spoIIAA, Anti-sigma F factor antagonist, Clostridioides difficile

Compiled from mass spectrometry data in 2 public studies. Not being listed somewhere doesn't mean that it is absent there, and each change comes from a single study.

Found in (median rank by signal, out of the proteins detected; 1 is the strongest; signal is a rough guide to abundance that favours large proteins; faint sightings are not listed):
cultured cells [no. 820 of 1900 (1 study)]
spores [no. 750 of 1100 (1 study)]

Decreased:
Clostridioides difficile 630 grown anaerobically in mGAM medium | co-culture with Agathobacter rectalis vs mono-culture | 2.3x (n=4)